# Bos taurus HSPB1 Heat shock protein beta-1

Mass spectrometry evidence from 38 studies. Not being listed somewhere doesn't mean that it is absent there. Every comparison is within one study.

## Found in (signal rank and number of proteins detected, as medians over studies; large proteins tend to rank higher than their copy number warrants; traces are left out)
- granulosa cells; #3 of 4100 (1 study)
- cumulus cells; #4 of 2100 (1 study)
- corpus luteum; #19 of 1700 (1 study)
- blastocyst; #39 of 2200 (2 studies, 38 to 40)
- testis; #74 of 4400 (1 study)
- anterior pituitary; #72 of 3800 (1 study)
- endometrial epithelial cells; #49 of 1700 (1 study)
- kidney; #89 of 5200 (1 study)
- arcuate nucleus; #83 of 4300 (1 study)
- skeletal muscle; #34 of 580 (2 studies, 31 to 37)
- MDBK cells; #82 of 3100 (1 study)
- MDBK cells (Bos taurus with Caprine alphaherpesvirus 1); #99 of 3100 (1 study)
- milk somatic cells; #77 of 1500 (1 study)
- embryo; #85 of 1700 (1 study)
- rumen epithelium; #110 of 3000 (1 study)
- 4-6 cell embryo; #87 of 1600 (1 study)
- 8-12 cell embryo; #92 of 1600 (1 study)
- longissimus thoracis muscle; #57 of 600 (1 study)
- oocytes; #74 of 700 (2 studies, 11 to 140)
- cerebral cortex; #99 of 1200 (1 study)
- foodcrust; #43 of 230 (1 study)
- vitreous humor; #160 of 1200 (1 study)
- rumen wall; #110 of 560 (1 study)
- submandibular gland; #290 of 3100 (1 study)
- liver; #190 of 720 (1 study)
- myoblasts; #550 of 4800 (1 study)
- peripheral blood lymphocytes; #410 of 1900 (1 study)
- milk; #200 of 410 (1 study)
- milk (Bos mutus with Bos taurus); #220 of 410 (1 study)
- blood serum; #270 of 400 (1 study)

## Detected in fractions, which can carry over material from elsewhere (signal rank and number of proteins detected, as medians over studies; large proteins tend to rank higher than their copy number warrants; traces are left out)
- ovarian cortex, decellularized extracellular matrix; #3 of 1900 (1 study)
- ovarian medulla, decellularized extracellular matrix; #5 of 2200 (1 study)
- endometrium, decellularized extracellular matrix; #5 of 1900 (1 study)
- oviduct, decellularized extracellular matrix; #6 of 2500 (1 study)
- blood serum, filter-retained particles; #13 of 1100 (1 study)
- lens cortex, soluble fraction; #22 of 710 (1 study)
- rod outer segments, membranes; #56 of 2900 (1 study)
- liver, membranes; #34 of 1000 (1 study)
- lens cortex, insoluble fraction; #65 of 1200 (1 study)
- heart, mitochondria; #160 of 3500 (1 study)
- uterine fluid, extracellular vesicles; #110 of 1600 (2 studies, 96 to 120)
- bone, guanidine HCl extract; #84 of 620 (1 study)
- bone, hydroxylamine extract; #79 of 410 (1 study)
- vitreous humor, extracellular vesicles; #190 of 970 (1 study)
- fetal bovine serum, small extracellular vesicles; #230 of 800 (1 study)

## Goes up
- conventional differentiation medium vs undifferentiated myoblasts in myoblast medium [primary bovine myoblast lines derived from skeletal muscle and expanded in culture]: 1.8-fold (n=2)

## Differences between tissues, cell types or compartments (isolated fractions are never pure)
- outer cortex region 1 vs outer cortex region 2 [insoluble fraction of lens cortex fiber cells from bovine lenses]: 4.8-fold lower (n=4)
- outer cortex region 1 vs outer cortex region 2 [soluble fraction of lens cortex fiber cells from bovine lenses]: 9.2-fold lower (n=4)
- outer cortex region 2 vs inner cortex [insoluble fraction of lens cortex fiber cells from bovine lenses]: 2.2-fold lower (n=4)
- outer cortex region 2 vs inner cortex [soluble fraction of lens cortex fiber cells from bovine lenses]: 1.5-fold lower (n=4)